## Glutathione synthetase (GSS) in Felis catus [A0ABI8A7W8]

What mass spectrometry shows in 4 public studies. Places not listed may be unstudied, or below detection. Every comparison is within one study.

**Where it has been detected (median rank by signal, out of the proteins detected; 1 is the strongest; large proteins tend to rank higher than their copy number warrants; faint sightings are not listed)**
• renal cortex  no. 320 of 2600 (1 study)
• renal medulla  no. 490 of 2400 (1 study)
• oocytes  no. 710 of 3200 (1 study)
• brain  no. 690 of 1300 (1 study)
• connective tissue  no. 1200 of 1800 (1 study)